== BAZ1B – Bromodomain adjacent to zinc finger domain 1B, Sus scrofa ==

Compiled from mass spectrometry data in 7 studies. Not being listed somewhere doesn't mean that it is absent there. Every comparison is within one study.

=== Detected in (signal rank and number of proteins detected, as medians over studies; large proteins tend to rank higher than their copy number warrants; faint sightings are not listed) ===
* granulosa cells | #370 of 3700 (2 studies, 300 to 440)
* peripheral blood mononuclear cells | #910 of 2800 (1 study)
* pancreas | #2600 of 6900 (1 study)
* lung | #2400 of 6100 (1 study)
* ileum | #2200 of 3300 (1 study)
* pancreatic ductal organoids | #3500 of 8300 (1 study)